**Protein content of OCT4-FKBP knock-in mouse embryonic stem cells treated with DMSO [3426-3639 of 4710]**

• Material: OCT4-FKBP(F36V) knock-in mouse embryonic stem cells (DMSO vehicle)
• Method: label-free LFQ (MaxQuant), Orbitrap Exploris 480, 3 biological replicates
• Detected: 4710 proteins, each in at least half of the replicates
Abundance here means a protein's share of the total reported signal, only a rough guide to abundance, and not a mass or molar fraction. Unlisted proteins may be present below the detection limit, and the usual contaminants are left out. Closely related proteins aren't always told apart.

Propionyl-CoA carboxylase alpha chain, mitochondrial (Pcca) [Q91ZA3]: 25 ppm; Cell surface hyaluronidase (Cemip2) [Q5FWI3]: 25 ppm; N-acetyl-D-glucosamine kinase (Nagk) [Q9QZ08]: 25 ppm; Ubiquitin-conjugating enzyme E2 E1 (Ube2e1) [P52482]: 25 ppm, detected in 2 of 3; PIN2/TERF1-interacting telomerase inhibitor 1 (Pinx1) [Q9CZX5]: 25 ppm; Telomeric repeat-binding factor 2 (Terf2) [O35144]: 25 ppm; Fas apoptotic inhibitory molecule 1 (Faim) [Q9WUD8]: 25 ppm; Golgin subfamily A member 3 (Golga3) [P55937]: 25 ppm; Leucine zipper transcription factor-like protein 1 (Lztfl1) [Q9JHQ5]: 25 ppm; Formin-binding protein 1-like (Fnbp1l) [Q8K012]: 25 ppm; Inner nuclear membrane protein Man1 (Lemd3) [Q9WU40]: 25 ppm; Ectonucleotide pyrophosphatase/phosphodiesterase family member 3 (Enpp3) [Q6DYE8]: 25 ppm; CXXC-type zinc finger protein 1 (Cxxc1) [Q9CWW7]: 25 ppm; Cleavage and polyadenylation specificity factor subunit 4 (Cpsf4) [Q8BQZ5]: 25 ppm; Transcriptional repressor NF-X1 (Nfx1) [B1AY10]: 25 ppm; DNA-directed RNA polymerase II subunit RPB9 (Polr2i) [P60898]: 25 ppm; Polyhomeotic-like protein 1 (Phc1) [Q64028]: 25 ppm; Trafficking protein particle complex subunit 5 (Trappc5) [Q9CQA1]: 25 ppm; Glutathione S-transferase P 2 (Gstp2) [P46425]: 25 ppm, detected in 2 of 3; 5'-3' exonuclease PLD3 (Pld3) [O35405]: 25 ppm; Unconventional myosin-Ie (Myo1e) [E9Q634]: 25 ppm; Probable cysteine--tRNA ligase, mitochondrial (Cars2) [Q8BYM8]: 25 ppm; ATPase MORC2A (Morc2a) [Q69ZX6]: 25 ppm.
ORM1-like protein 2 (Ormdl2) [Q9CQZ0]: 25 ppm; Protein CMSS1 (Cmss1) [Q9CZT6]: 25 ppm; Polyphosphoinositide phosphatase (Fig4) [Q91WF7]: 25 ppm; Laminin subunit beta-1 (Lamb1) [P02469]: 25 ppm; N(4)-(beta-N-acetylglucosaminyl)-L-asparaginase (Aga) [Q64191]: 25 ppm; Chromatin remodeling regulator CECR2 (Cecr2) [E9Q2Z1]: 25 ppm; Protein C-mannosyl-transferase DPY19L1 (Dpy19l1) [A6X919]: 25 ppm; Aryl hydrocarbon receptor nuclear translocator (Arnt) [P53762]: 25 ppm; Prostaglandin E synthase 2 (Ptges2) [Q8BWM0]: 25 ppm; Kinetochore protein NDC80 homolog (Ndc80) [Q9D0F1]: 25 ppm; Autophagy-related protein 16-1 (Atg16l1) [Q8C0J2]: 25 ppm; Golgi SNAP receptor complex member 1 (Gosr1) [O88630]: 25 ppm; Transmembrane 9 superfamily member 3 (Tm9sf3) [Q9ET30]: 25 ppm; GATOR2 complex protein WDR59 (Wdr59) [Q8C0M0]: 25 ppm; Nuclear transcription factor Y subunit gamma (Nfyc) [P70353]: 25 ppm; DNA excision repair protein ERCC-1 (Ercc1) [P07903]: 25 ppm, detected in 2 of 3; BAG family molecular chaperone regulator 1 (Bag1) [Q60739]: 25 ppm; Abasic site processing protein HMCES (Hmces) [Q8R1M0]: 25 ppm; Signal transducing adapter molecule 1 (Stam) [P70297]: 25 ppm; NADPH-dependent 3-demethoxyubiquinone 3-hydroxylase, mitochondrial (Coq7) [P97478]: 25 ppm, detected in 2 of 3; Cytochrome c oxidase assembly factor 6 homolog (Coa6) [Q8BGD8]: 24 ppm; Oxysterol-binding protein-related protein 11 (Osbpl11) [Q8CI95]: 24 ppm; Ribonuclease P protein subunit p38 (Rpp38) [Q80UU2]: 24 ppm.
GRB10-interacting GYF protein 1 (Gigyf1) [Q99MR1]: 24 ppm; Small integral membrane protein 12 (Smim12) [Q78RX3]: 24 ppm; Cohesin subunit SA-2 (Stag2) [O35638]: 24 ppm; WASH complex subunit 1 (Washc1) [Q8VDD8]: 24 ppm; Nuclear receptor subfamily 0 group B member 1 (Nr0b1) [Q61066]: 24 ppm, detected in 2 of 3; Vacuolar protein sorting-associated protein 26C (Vps26c) [O35075]: 24 ppm; Poly(rC)-binding protein 4 (Pcbp4) [P57724]: 24 ppm; UDP-N-acetylhexosamine pyrophosphorylase (Uap1) [Q91YN5]: 24 ppm; Calmodulin-regulated spectrin-associated protein 3 (Camsap3) [Q80VC9]: 24 ppm; Selenoprotein F (Selenof) [Q9ERR7]: 24 ppm; Influenza virus NS1A-binding protein homolog (Ivns1abp) [Q920Q8]: 24 ppm; N-acetylglucosamine-6-phosphate deacetylase (Amdhd2) [Q8JZV7]: 24 ppm; Valine--tRNA ligase, mitochondrial (Vars2) [Q3U2A8]: 24 ppm; Chaperone Ric-8A (Ric8a) [Q3TIR3]: 24 ppm; Armadillo repeat-containing protein 8 (Armc8) [Q9DBR3]: 24 ppm; m7GpppN-mRNA hydrolase (Dcp2) [Q9CYC6]: 24 ppm; 2-oxoglutarate and iron-dependent oxygenase domain-containing protein 3 (Ogfod3) [Q9D136]: 24 ppm; Serine-protein kinase ATM (Atm) [Q62388]: 24 ppm; Protein sel-1 homolog 1 (Sel1l) [Q9Z2G6]: 24 ppm; Retinol dehydrogenase 13 (Rdh13) [Q8CEE7]: 24 ppm; L-fucose kinase (Fcsk) [Q7TMC8]: 24 ppm; Trafficking protein particle complex subunit 2-like protein (Trappc2l) [Q9JME7]: 24 ppm; RNA exonuclease 1 homolog (Rexo1) [Q7TT28]: 24 ppm, detected in 2 of 3.
Short/branched chain specific acyl-CoA dehydrogenase, mitochondrial (Acadsb) [Q9DBL1]: 24 ppm; Serine/threonine-protein kinase TAO1 (Taok1) [Q5F2E8]: 24 ppm; Low-density lipoprotein receptor (Ldlr) [P35951]: 24 ppm; Vesicle transport through interaction with t-SNAREs homolog 1B (Vti1b) [O88384]: 24 ppm; Integrin alpha-5 (Itga5) [P11688]: 24 ppm; GPI-anchor transamidase component PIGT (Pigt) [Q8BXQ2]: 24 ppm; Oxysterol-binding protein-related protein 9 (Osbpl9) [A2A8Z1]: 24 ppm; Transcription factor 20 (Tcf20) [Q9EPQ8]: 24 ppm; Actin-related protein 8 (Actr8) [Q8R2S9]: 24 ppm; Protein cereblon (Crbn) [Q8C7D2]: 24 ppm; General transcription factor IIH subunit 2 (Gtf2h2) [Q9JIB4]: 24 ppm; Vacuolar protein sorting-associated protein 52 homolog (Vps52) [Q8C754]: 24 ppm; Membrane-associated guanylate kinase, WW and PDZ domain-containing protein 1 (Magi1) [Q6RHR9]: 24 ppm; Lethal(3)malignant brain tumor-like protein 2 (L3mbtl2) [P59178]: 24 ppm; Chromodomain-helicase-DNA-binding protein 8 (Chd8) [Q09XV5]: 24 ppm; Dedicator of cytokinesis protein 6 (Dock6) [Q8VDR9]: 24 ppm; PAX-interacting protein 1 (Paxip1) [Q6NZQ4]: 24 ppm; N-acetylgalactosaminyltransferase 7 (Galnt7) [Q80VA0]: 24 ppm; Kinesin-like protein KIF13A (Kif13a) [Q9EQW7]: 24 ppm; Alpha-galactosidase A (Gla) [P51569]: 24 ppm; Embigin (Emb) [P21995]: 24 ppm; Cationic amino acid transporter 3 (Slc7a3) [P70423]: 24 ppm, detected in 2 of 3; Myb-related protein B (Mybl2) [P48972]: 23 ppm.
Semaphorin-4B (Sema4b) [Q62179]: 23 ppm; Ephrin type-B receptor 4 (Ephb4) [P54761]: 23 ppm; AP-3 complex subunit sigma-1 (Ap3s1) [Q9DCR2]: 23 ppm; AN1-type zinc finger protein 6 (Zfand6) [Q9DCH6]: 23 ppm; Large ribosomal subunit protein mL40 (Mrpl40) [Q9Z2Q5]: 23 ppm; KN motif and ankyrin repeat domain-containing protein 2 (Kank2) [Q8BX02]: 23 ppm; RNA-binding protein Ro60 (RO60) [O08848]: 23 ppm; Amyloid beta precursor like protein 2 (Aplp2) [Q06335]: 23 ppm; Cytochrome b-245 chaperone 1 (Cybc1) [Q3TYS2]: 23 ppm; LIM domain-containing protein ajuba (Ajuba) [Q91XC0]: 23 ppm; Zinc finger protein 687 (Znf687) [Q9D2D7]: 23 ppm; Bromodomain-containing protein 1 (Brd1) [G5E8P1]: 23 ppm; Isochorismatase domain-containing protein 1 (Isoc1) [Q91V64]: 23 ppm; ATPase WRNIP1 (Wrnip1) [Q91XU0]: 23 ppm; COMM domain-containing protein 1 (Commd1) [Q8K4M5]: 23 ppm; Krueppel-like factor 5 (Klf5) [Q9Z0Z7]: 23 ppm; Complex I intermediate-associated protein 30, mitochondrial (Ndufaf1) [Q9CWX2]: 23 ppm; Uncharacterized protein CXorf38 homolog (Q8C5K5): 23 ppm; Splicing factor, arginine/serine-rich 19 (Scaf1) [Q5U4C3]: 23 ppm; Deoxycytidine kinase (Dck) [P43346]: 23 ppm; ADP-ribosylation factor-like protein 6-interacting protein 4 (Arl6ip4) [Q9JM93]: 23 ppm; Large ribosomal subunit protein uL16-like (Rpl10l) [P86048]: 23 ppm; Nonsense-mediated mRNA decay factor SMG9 (Smg9) [Q9DB90]: 23 ppm.
Pre-mRNA-splicing factor 18 (Prpf18) [Q8BM39]: 23 ppm; WASH complex subunit 5 (Washc5) [Q8C2E7]: 23 ppm; Protein SAAL1 (Saal1) [Q9D2C2]: 23 ppm, detected in 2 of 3; Zinc finger protein 428 (Znf428) [Q8C1M2]: 23 ppm; ATP-dependent DNA helicase Q1 (Recql) [Q9Z129]: 23 ppm; Ran-binding protein 17 (Ranbp17) [Q99NF8]: 23 ppm; Ribonuclease P protein subunit p14 (Rpp14) [Q9CQH8]: 23 ppm; Tyrosyl-DNA phosphodiesterase 2 (Tdp2) [Q9JJX7]: 23 ppm; Conserved oligomeric Golgi complex subunit 7 (Cog7) [Q3UM29]: 23 ppm; Melanoma inhibitory activity protein 2 (Mia2) [Q91ZV0]: 23 ppm; Terminal nucleotidyltransferase 4B (Tent4b) [Q68ED3]: 23 ppm; Zinc finger protein RFP (Trim27) [Q62158]: 23 ppm; SIN3-HDAC complex-associated factor (Sinhcaf) [Q8C8M1]: 23 ppm; Mitochondrial fission regulator 1-like (Mtfr1l) [Q9CWE0]: 23 ppm; Lysine-specific demethylase 5C (Kdm5c) [P41230]: 23 ppm; Golgi phosphoprotein 3 (Golph3) [Q9CRA5]: 23 ppm; Anaphase-promoting complex subunit 5 (Anapc5) [Q8BTZ4]: 23 ppm; Emopamil-binding protein-like (Ebpl) [Q9D0P0]: 23 ppm, detected in 2 of 3; Guanine nucleotide-binding protein G(s) subunit alpha isoforms XLas (Gnas) [Q6R0H7]: 23 ppm; Dual specificity protein kinase CLK1 (Clk1/Clk4) [P22518]: 23 ppm; Uncharacterized protein C19orf47 homolog (Q8R3Y5): 23 ppm; Anaphase-promoting complex subunit 4 (Anapc4) [Q91W96]: 23 ppm; Oxidation resistance protein 1 (Oxr1) [Q4KMM3]: 23 ppm.
TAF5-like RNA polymerase II p300/CBP-associated factor-associated factor 65 kDa subunit 5L (Taf5l) [Q91WQ5]: 23 ppm; UPF0488 protein C8orf33 homolog (Q3U6N9): 23 ppm; Eukaryotic translation initiation factor 2 subunit 3, Y-linked (Eif2s3y) [Q9Z0N2]: 23 ppm; Ribonuclease T2-B (Rnaset2b/Rnaset2a) [C0HKG6]: 23 ppm; Epidermal growth factor receptor kinase substrate 8-like protein 2 (Eps8l2) [Q99K30]: 23 ppm; Citramalyl-CoA lyase, mitochondrial (Clybl) [Q8R4N0]: 23 ppm; m-AAA protease-interacting protein 1, mitochondrial (Maip1) [Q8BHE8]: 23 ppm, detected in 2 of 3; Protein phosphatase EYA3 (Eya3) [P97480]: 23 ppm; Dual specificity tyrosine-phosphorylation-regulated kinase 1A (Dyrk1a) [Q61214]: 23 ppm; Holliday junction recognition protein (Hjurp) [Q6PG16]: 23 ppm; Pseudouridylate synthase RPUSD2 (Rpusd2) [Q149F1]: 23 ppm; Histone acetyltransferase KAT8 (Kat8) [Q9D1P2]: 23 ppm; Folate receptor alpha (Folr1) [P35846]: 23 ppm; Ferroptosis suppressor protein 1 (Aifm2) [Q8BUE4]: 23 ppm; Bromodomain-containing protein 9 (Brd9) [Q3UQU0]: 23 ppm; Phosphatidylinositol 4-kinase beta (Pi4kb) [Q8BKC8]: 23 ppm; Conserved oligomeric Golgi complex subunit 6 (Cog6) [Q8R3I3]: 23 ppm; Tyrosine-protein kinase CSK (Csk) [P41241]: 23 ppm; Zinc finger CCCH domain-containing protein 8 (Zc3h8) [Q9JJ48]: 23 ppm; tRNA pseudouridine synthase Pus10 (Pus10) [Q9D3U0]: 23 ppm; Interferon-inducible double-stranded RNA-dependent protein kinase activator A (Prkra) [Q9WTX2]: 23 ppm; Zinc finger CCCH-type antiviral protein 1-like (Zc3hav1l) [Q8BFR1]: 23 ppm; AT-rich interactive domain-containing protein 5B (Arid5b) [Q8BM75]: 22 ppm.
Large ribosomal subunit protein mL39 (Mrpl39) [Q9JKF7]: 22 ppm, detected in 2 of 3; RAD51-associated protein 1 (Rad51ap1) [Q8C551]: 22 ppm; Endoplasmic reticulum junction formation protein lunapark (Lnpk) [Q7TQ95]: 22 ppm; Mitochondrial potassium channel (Ccdc51) [Q3URS9]: 22 ppm; Ras-related protein R-Ras (Rras) [P10833]: 22 ppm; Transmembrane emp24 domain-containing protein 4 (Tmed4) [Q8R1V4]: 22 ppm; PITH domain-containing protein 1 (Pithd1) [Q8BWR2]: 22 ppm; Spindle and centriole-associated protein 1 (Spice1) [Q8C804]: 22 ppm; SURP and G-patch domain-containing protein 1 (Sugp1) [Q8CH02]: 22 ppm; Transcription initiation factor TFIID subunit 1 (Taf1) [Q80UV9]: 22 ppm, detected in 2 of 3; Palmitoyl-protein thioesterase 1 (Ppt1) [O88531]: 22 ppm; Forkhead box protein J3 (Foxj3) [Q8BUR3]: 22 ppm; tRNA (guanine(27)-N(2))-dimethyltransferase (Trmt1l) [A2RSY6]: 22 ppm; Protein NEDD1 (Nedd1) [P33215]: 22 ppm; Cilia- and flagella-associated protein 36 (Cfap36) [Q8C6E0]: 22 ppm; STING ER exit protein (Steep1) [Q8VDP2]: 22 ppm; GMP reductase 2 (Gmpr2) [Q99L27]: 22 ppm; Rho GTPase-activating protein 35 (Arhgap35) [Q91YM2]: 22 ppm; E3 ubiquitin-protein ligase Itchy (Itch) [Q8C863]: 22 ppm; Coordinator of PRMT5 and differentiation stimulator (Coprs) [Q9CQ13]: 22 ppm; A-kinase anchor protein 10, mitochondrial (Akap10) [O88845]: 22 ppm; Extended synaptotagmin-2 (Esyt2) [Q3TZZ7]: 22 ppm; F-box only protein 3 (Fbxo3) [Q9DC63]: 22 ppm.
MAP kinase-activated protein kinase 3 (Mapkapk3) [Q3UMW7]: 22 ppm; Coiled-coil domain-containing protein 77 (Ccdc77) [Q9CZH8]: 22 ppm; [F-actin]-monooxygenase MICAL1 (Mical1) [Q8VDP3]: 22 ppm; Protein TANC1 (Tanc1) [Q0VGY8]: 22 ppm; Histone-lysine N-methyltransferase SETDB1 (Setdb1) [O88974]: 22 ppm; Phosphatidylinositol 5-phosphate 4-kinase type-2 beta (Pip4k2b) [Q80XI4]: 22 ppm; Tubulin-specific chaperone C (Tbcc) [Q8VCN9]: 22 ppm; Retroelement silencing factor 1 (Resf1) [Q5DTW7]: 22 ppm; Iron-sulfur cluster co-chaperone protein HscB (Hscb) [Q8K3A0]: 22 ppm; WD repeat-containing protein 48 (Wdr48) [Q8BH57]: 22 ppm; Arginine-hydroxylase NDUFAF5, mitochondrial (Ndufaf5) [A2APY7]: 22 ppm; Leucine-rich repeat-containing protein 34 (Lrrc34) [Q9DAM1]: 22 ppm, detected in 2 of 3; Uncharacterized protein C1orf50 homolog (Q5EBG8): 22 ppm; Cyclin-dependent kinase 6 (Cdk6) [Q64261]: 22 ppm; Histone chaperone ASF1B (Asf1b) [Q9DAP7]: 22 ppm, detected in 2 of 3; Dynactin subunit 5 (Dctn5) [Q9QZB9]: 22 ppm; Rab9 effector protein with kelch motifs (Rabepk) [Q8VCH5]: 22 ppm; Transforming acidic coiled-coil-containing protein 2 (Tacc2) [Q9JJG0]: 22 ppm; E3 ubiquitin-protein ligase RMND5A (Rmnd5a) [Q80YQ8]: 22 ppm; tRNA (34-2'-O)-methyltransferase regulator WDR6 (Wdr6) [Q99ME2]: 22 ppm; Large ribosomal subunit protein mL54 (Mrpl54) [Q9CPW3]: 22 ppm, detected in 2 of 3; E3 ubiquitin-protein ligase KCMF1 (Kcmf1) [Q80UY2]: 22 ppm; Serine/threonine-protein kinase Nek1 (Nek1) [P51954]: 22 ppm, detected in 2 of 3.
SH2/SH3 adapter protein Nck1 (Nck1) [Q99M51]: 22 ppm; Leukocyte elastase inhibitor A (Serpinb1a) [Q9D154]: 22 ppm, detected in 2 of 3; tRNA-specific adenosine deaminase 2 (Adat2) [Q6P6J0]: 22 ppm; PHD finger protein 11 (Phf11) [A6H5X4]: 22 ppm; CAAX prenyl protease 1 homolog (Zmpste24) [Q80W54]: 21 ppm; PR domain zinc finger protein 10 (Prdm10) [Q3UTQ7]: 21 ppm; Osteopontin (Spp1) [P10923]: 21 ppm.